**Atp5mf – ATP synthase F(0) complex subunit f, mitochondrial, Mus musculus [P56135] (entries 1 to 239 of 479)**

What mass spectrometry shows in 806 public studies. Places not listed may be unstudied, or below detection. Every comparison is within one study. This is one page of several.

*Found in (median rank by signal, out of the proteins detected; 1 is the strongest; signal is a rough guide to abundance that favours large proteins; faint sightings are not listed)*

intestinal crypts: no. 48 of 3800 (2 studies, 30 to 65)
intestinal villus: no. 27 of 1000 (1 study)
stomach: no. 83 of 7700 (3 studies, 66 to 120)
intestinal epithelial cells: no. 81 of 7300 (1 study)
brain endothelial cells: no. 68 of 4900 (4 studies, 53 to 290)
small intestine epithelium: no. 64 of 4200 (2 studies, 43 to 84)
intestinal smooth muscle: no. 35 of 960 (1 study)
liver-recruited macrophages: no. 82 of 4600 (1 study)
aortic root: no. 64 of 2400 (1 study)
intestinal crypt (Paneth cell-enriched): no. 41 of 1000 (1 study)
large intestine: no. 120 of 7300 (1 study)
MIN6 cells: no. 140 of 8300 (1 study)
cardiomyocytes: no. 98 of 3400 (4 studies, 60 to 280)
right ventricle: no. 120 of 4800 (4 studies, 10 to 250)
inhibitory forebrain neurons: no. 110 of 3800 (1 study)
gonadal adipose tissue: no. 150 of 6400 (1 study)
brainstem: no. 110 of 3300 (1 study)
hepatocytes: no. 120 of 3900 (5 studies, 78 to 3700)
jejunum: no. 150 of 5400 (3 studies, 140 to 1300)
primary hepatocytes: no. 150 of 4900 (2 studies, 81 to 220)
olfactory bulb: no. 130 of 3600 (1 study)
gastric epithelial cells: no. 150 of 4400 (1 study)
pancreatic islets: no. 170 of 5700 (6 studies, 100 to 1500)
right atrium: no. 170 of 5500 (2 studies, 7 to 340)
corpus callosum: no. 170 of 5100 (2 studies, 110 to 240)
gastrocnemius muscle: no. 120 of 2300 (8 studies, middle half 94 to 160)
hepatoma cells: no. 230 of 8600 (1 study)
left atrium: no. 190 of 5300 (2 studies, 16 to 370)
heart: no. 160 of 3400 (38 studies, middle half 44 to 310)
circle of Willis: no. 170 of 4000 (1 study)
tibialis anterior muscle: no. 120 of 1900 (4 studies, 70 to 320)
astrocytes: no. 230 of 6800 (2 studies, 210 to 240)
superior mesenteric artery: no. 140 of 2400 (1 study)
heart infarct border zone: no. 150 of 2900 (1 study)
subcutaneous white adipose tissue: no. 220 of 6100 (3 studies, 170 to 250)
glomerulus: no. 190 of 4200 (5 studies, 160 to 960)
hippocampal neurons: no. 250 of 7300 (2 studies, 20 to 480)
gonadal white adipocytes: no. 260 of 7600 (1 study)
intestine: no. 270 of 7800 (2 studies, 200 to 340)
thoracic aorta: no. 270 of 7900 (1 study)
hypothalamus: no. 190 of 3900 (9 studies, middle half 120 to 320)
kidney tubules: no. 250 of 6100 (2 studies, 190 to 300)
γδT17 cells: no. 250 of 6100 (1 study)
late 1-cell embryo: no. 240 of 5200 (2 studies, 220 to 260)
spleen: no. 270 of 7000 (8 studies, middle half 250 to 560)
Neuro-2a cells: no. 240 of 5200 (4 studies, 68 to 440)
left ventricle: no. 220 of 4600 (7 studies, 10 to 300)
splenic red pulp macrophages: no. 270 of 6400 (1 study)
heart left ventricle: no. 180 of 2900 (7 studies, 2 to 520)
marginal zone B cells: no. 240 of 4900 (1 study)
thymus: no. 300 of 7800 (3 studies, 280 to 1300)
splenic marginal zone B cells: no. 240 of 4900 (1 study)
sperm: no. 230 of 4200 (3 studies, 220 to 580)
pancreas: no. 300 of 7000 (3 studies, 280 to 350)
C2C12 myotubes: no. 220 of 3700 (4 studies, 52 to 300)
late 2-cell embryo: no. 260 of 5200 (2 studies, 250 to 270)
triceps brachii muscle: no. 160 of 2000 (1 study)
Purkinje cells: no. 190 of 2600 (1 study)
BMA3.1A7 cells: no. 270 of 5500 (1 study)
Hoxb8-derived macrophages: no. 270 of 5100 (2 studies, 74 to 460)
MII oocytes: no. 270 of 5200 (2 studies, 240 to 300)
adipose tissue: no. 310 of 6500 (1 study)
cardiac outflow tract: no. 300 of 6200 (1 study)
abscess interface (Mus musculus with Staphylococcus aureus): no. 180 of 2200 (1 study)
glomeruli: no. 390 of 9700 (1 study)
retina: no. 220 of 3100 (15 studies, middle half 110 to 950)
soleus muscle: no. 210 of 2700 (9 studies, middle half 160 to 220)
cerebellum: no. 240 of 3500 (10 studies, middle half 110 to 540)
IMG microglial cells: no. 360 of 7700 (2 studies, 250 to 470)
frontal cortex: no. 260 of 4200 (1 study)
skeletal muscle fibers: no. 160 of 1500 (3 studies, 52 to 160)
GT1-7 cells: no. 260 of 3700 (1 study)
cecal submucosal edema: no. 200 of 2100 (1 study)
kidney: no. 300 of 4600 (26 studies, middle half 92 to 600)
hippocampal CA pyramidal cell layer: no. 270 of 3800 (1 study)
skeletal muscle: no. 250 of 3200 (17 studies, middle half 99 to 700)
primary neurons: no. 310 of 5000 (2 studies, 140 to 490)
cultured microglia: no. 370 of 7000 (1 study)
spinal cord macrophages: no. 410 of 8400 (1 study)
primary myoblasts: no. 320 of 5000 (2 studies, 79 to 570)
subcutaneous adipose tissue: no. 380 of 6200 (2 studies, 370 to 380)
cortex: no. 280 of 3400 (2 studies, 180 to 380)
visceral adipose tissue: no. 380 of 6300 (2 studies, 320 to 440)
calvarial osteoblasts: no. 340 of 4800 (1 study)
hematopoietic progenitor cells: no. 400 of 6600 (1 study)
immortalized bone marrow-derived macrophages: no. 330 of 4400 (5 studies, 300 to 2900)
hippocampus: no. 320 of 4100 (39 studies, middle half 160 to 730)
cortical neurons: no. 360 of 4900 (9 studies, middle half 170 to 1200)
dorsal root ganglion: no. 470 of 7900 (3 studies, 300 to 3600)
brown adipose tissue: no. 350 of 4500 (10 studies, middle half 270 to 630)
brain: no. 380 of 5200 (40 studies, middle half 130 to 1000)
kidney abscess (Mus musculus with Staphylococcus aureus): no. 250 of 2100 (1 study)
bone marrow-derived macrophages: no. 330 of 3500 (12 studies, middle half 210 to 1200)
J774A.1 cells: no. 430 of 5900 (1 study)
dentate gyrus: no. 350 of 3800 (2 studies, 110 to 590)
mixed forebrain culture: no. 320 of 3300 (1 study)
distal colon: no. 440 of 6000 (1 study)
cortical cultures (Mus musculus with Human alphaherpesvirus 1): no. 370 of 4100 (1 study)
cerebral cortex: no. 390 of 4500 (13 studies, middle half 260 to 870)
proximal colon: no. 450 of 5900 (1 study)
neuroblastoma tumor: no. 530 of 8200 (2 studies, 270 to 800)
fetal liver HSPCs: no. 360 of 3800 (1 study)
oocytes: no. 360 of 3600 (4 studies, 140 to 1500)
small intestine: no. 430 of 5200 (3 studies, 150 to 460)
calvaria: no. 410 of 4600 (1 study)
Hepa 1-6 cells: no. 530 of 7800 (1 study)
pancreatic epithelial cells: no. 450 of 5400 (1 study)
liver: no. 410 of 4500 (88 studies, middle half 190 to 1100)
blood myeloid cells: no. 500 of 6000 (1 study)
peritoneal macrophages: no. 530 of 6800 (1 study)
cultured hippocampal neurons: no. 430 of 4400 (1 study)
extensor digitorum longus muscle: no. 390 of 3400 (2 studies, 120 to 660)
microglia: no. 500 of 5600 (10 studies, middle half 290 to 690)
forebrain excitatory neurons: no. 460 of 4700 (1 study)
cortical GFP-negative cells: no. 430 of 3900 (2 studies, 360 to 490)
bone marrow-derived macrophages (Mus musculus with Mycobacterium avium): no. 320 of 2100 (1 study)
striatum: no. 470 of 4600 (10 studies, middle half 230 to 770)
ileum: no. 540 of 6100 (1 study)
activated B cells: no. 610 of 7800 (2 studies, 420 to 800)
caudate putamen: no. 270 of 1500 (1 study)
thalamus: no. 270 of 1500 (1 study)
rectus femoris muscle: no. 370 of 2700 (1 study)
ventral mesencephalon: no. 280 of 1500 (1 study)
embryo: no. 530 of 5400 (2 studies, 300 to 760)
gastruloids: no. 520 of 5000 (1 study)
pancreatic cancer cells: no. 620 of 7100 (1 study)
sciatic nerve: no. 590 of 6400 (5 studies, 170 to 1200)
colon enterocytes: no. 290 of 1500 (1 study)
medial forebrain bundle: no. 290 of 1500 (1 study)
aorta: no. 490 of 4000 (4 studies, 260 to 750)
ovary: no. 640 of 6900 (2 studies, 390 to 900)
CD8+ T cells: no. 610 of 6100 (14 studies, middle half 310 to 1400)
prostate: no. 440 of 3100 (2 studies, 400 to 480)
CGR8 cells: no. 610 of 6000 (1 study)
colon (Mus musculus with Citrobacter rodentium): no. 540 of 4700 (1 study)
RAW264.7 cells: no. 550 of 4900 (5 studies, 330 to 2200)
blastocyst: no. 520 of 4300 (4 studies, 180 to 860)
embryonic cerebral cortex: no. 630 of 6200 (2 studies, 150 to 1100)
reprogrammed hepatocytes: no. 500 of 3800 (1 study)
colon absorptive progenitor cells: no. 330 of 1600 (1 study)
cancer-associated fibroblasts: no. 600 of 5500 (1 study)
bone marrow-derived dendritic cells: no. 430 of 2900 (2 studies, 300 to 570)
granulosa cells: no. 460 of 3200 (1 study)
Pfa1 cells: no. 520 of 4100 (1 study)
C2C12 cells: no. 640 of 6100 (2 studies, 630 to 640)
cortical cultures: no. 420 of 2700 (2 studies, 360 to 480)
cone photoreceptors: no. 280 of 1100 (1 study)
nucleus accumbens: no. 350 of 1700 (4 studies, 210 to 770)
3T3-L1 adipocytes: no. 460 of 3000 (1 study)
spinal cord: no. 490 of 3300 (5 studies, 120 to 780)
Th17 cells: no. 480 of 3100 (1 study)
small cell lung cancer cells: no. 650 of 5700 (1 study)
pelvis: no. 680 of 6100 (1 study)
embryonic fibroblasts: no. 620 of 5100 (24 studies, middle half 380 to 1300)
kidney (Mus musculus with Mouse kidney parvovirus): no. 400 of 2100 (1 study)
muscle stem cells: no. 670 of 5900 (2 studies, 480 to 860)
colon crypt stem cells: no. 360 of 1600 (1 study)
bone marrow neutrophils: no. 450 of 2500 (2 studies, 290 to 600)
testis: no. 770 of 7200 (5 studies, 220 to 2200)
osteoclasts: no. 530 of 3400 (1 study)
hippocampal slice culture: no. 390 of 1800 (1 study)
colon epithelial cells: no. 630 of 4700 (4 studies, 240 to 3100)
medial prefrontal cortex: no. 460 of 2400 (1 study)
BV-2 cells: no. 730 of 6100 (4 studies, 330 to 1500)
Hoxb8-derived neutrophils: no. 590 of 3900 (1 study)
spleen B cells: no. 730 of 5900 (2 studies, 540 to 920)
pluripotent stem cells: no. 800 of 7000 (1 study)
forearm bone: no. 760 of 6400 (1 study)
colon: no. 560 of 3400 (9 studies, middle half 500 to 690)
Hoxb8 progenitor cells: no. 660 of 4800 (1 study)
periodontal ligament: no. 210 of 500 (1 study)
Pfa1 embryonic fibroblasts: no. 420 of 1900 (1 study)
bone marrow: no. 500 of 2600 (5 studies, 320 to 1300)
kidney cortex: no. 400 of 1700 (2 studies, 110 to 700)
paw skin: no. 810 of 6900 (2 studies, 760 to 860)
cytotoxic T cells: no. 800 of 6600 (5 studies, 700 to 1500)
dentate gyrus granule cell layer: no. 600 of 3700 (1 study)
quadriceps muscle: no. 550 of 3100 (3 studies, 150 to 910)
skin: no. 510 of 2600 (4 studies, 190 to 1600)
Y1 cells: no. 580 of 3400 (1 study)
preosteoclasts: no. 770 of 5600 (1 study)
AML12 cells: no. 660 of 4100 (3 studies, 340 to 1100)
mast cells: no. 840 of 6600 (1 study)
bEnd.3 cells: no. 750 of 5300 (2 studies, 180 to 1300)
colon secretory progenitor cells: no. 360 of 1100 (1 study)
motor cortex: no. 480 of 2100 (1 study)
trachea: no. 390 of 1300 (1 study)
kidney glomerulus: no. 1000 of 8800 (1 study)
bone marrow-derived dendritic cells (Mus musculus with Murine coronavirus): no. 550 of 2600 (1 study)
Paneth cells: no. 750 of 4600 (1 study)
cecum: no. 730 of 4200 (1 study)
B cells: no. 880 of 6000 (1 study)
plantaris muscle: no. 200 of 300 (1 study)
type II pneumocytes: no. 460 of 1600 (1 study)
spinal cord stem cell cultures: no. 800 of 4900 (1 study)
round spermatids: no. 910 of 6100 (2 studies, 720 to 1100)
alveolar macrophages: no. 740 of 4000 (1 study)
intestinal organoids: no. 790 of 4600 (3 studies, 150 to 1100)
bone marrow pro/pre-B cells: no. 770 of 4200 (1 study)
bone marrow monocytes: no. 770 of 4100 (1 study)
embryonic stem cells: no. 850 of 5000 (25 studies, middle half 430 to 1400)
neural retina: no. 960 of 6200 (2 studies, 170 to 1700)
EpH4 cells: no. 540 of 1800 (1 study)
head: no. 980 of 5800 (1 study)
Paneth cells (Mus musculus with Salmonella enterica): no. 880 of 4600 (1 study)
back skin: no. 780 of 3600 (1 study)
immortalized macrophages: no. 780 of 3400 (2 studies, 270 to 1300)
pancreatic ductal adenocarcinoma xenograft (Homo sapiens with Mus musculus): no. 710 of 2800 (1 study)
muscle-tendon junction: no. 790 of 3400 (1 study)
intestinal dendritic cells: no. 330 of 580 (1 study)
neural stem cells: no. 880 of 4000 (3 studies, 490 to 1600)
suprachiasmatic nucleus: no. 540 of 1500 (1 study)
somites: no. 1200 of 7500 (1 study)
prefrontal cortex: no. 1000 of 5100 (3 studies, 840 to 2000)
NIH-3T3 cells: no. 920 of 4300 (7 studies, 320 to 2900)
hippocampal graft (Homo sapiens with Mus musculus): no. 1300 of 7600 (1 study)
tail tendon: no. 700 of 2300 (1 study)
LM3 cells: no. 1100 of 5800 (1 study)
CD4+ T cells: no. 1200 of 6100 (9 studies, middle half 700 to 2400)
anterior presomitic mesoderm: no. 1300 of 7500 (1 study)
femur: no. 920 of 3700 (2 studies, 780 to 1100)
induced regulatory T cells: no. 930 of 3800 (1 study)
pulmonary artery smooth muscle cells: no. 720 of 2200 (1 study)
lung neutrophils: no. 940 of 3800 (1 study)
forepaw: no. 910 of 3500 (1 study)
colonic mucus: no. 610 of 1500 (1 study)
T cells: no. 1100 of 5100 (4 studies, 570 to 1700)
lung: no. 1200 of 5700 (16 studies, middle half 330 to 1700)
muscle: no. 930 of 3500 (3 studies, 260 to 1300)
tenocytes: no. 1200 of 6200 (1 study)
colon tuft cells: no. 460 of 830 (1 study)
lung tumor: no. 1100 of 5000 (2 studies, 1000 to 1300)
MEF cells: no. 1200 of 5100 (1 study)
muscle satellite cells: no. 860 of 2700 (1 study)
spermatocytes: no. 1400 of 7000 (1 study)
NCU10K cells: no. 1000 of 3600 (1 study)
submandibular gland: no. 1100 of 3900 (1 study)
pre-B cells: no. 940 of 3000 (2 studies, 770 to 1100)
epididymal white adipose tissue: no. 1200 of 4600 (4 studies, 370 to 2000)